Title: SCO1557, Lipoprotein, Streptomyces coelicolor

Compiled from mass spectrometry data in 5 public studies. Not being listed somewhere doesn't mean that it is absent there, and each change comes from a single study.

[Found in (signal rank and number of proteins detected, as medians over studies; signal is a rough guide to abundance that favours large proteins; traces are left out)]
- cultured cells | #390 of 1700 (3 studies, 310 to 1200)

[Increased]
- Streptomyces coelicolor colonies grown on SFM agar; strain 2H1I vs wild type: 10× (n=3)
- Streptomyces coelicolor colonies grown on SFM agar; strain 9H1A vs wild type: 12× (n=3)

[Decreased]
- 70S ribosome fractions from wild-type Streptomyces coelicolor A3(2) cells; tetracycline (0.25 µg/ml, 2 h) vs untreated, in wild type: 1.9× (n=4)